**SEPTIN2 (Septin-2), Oryctolagus cuniculus**

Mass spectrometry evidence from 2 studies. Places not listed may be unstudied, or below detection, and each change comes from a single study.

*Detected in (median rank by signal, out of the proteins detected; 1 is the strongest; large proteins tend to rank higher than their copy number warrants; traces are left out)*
heart left ventricle  #620 of 4300 (1 study)
liver  #640 of 1100 (1 study)
liver (Oryctolagus cuniculus with Rabbit haemorrhagic disease virus)  #660 of 1200 (1 study)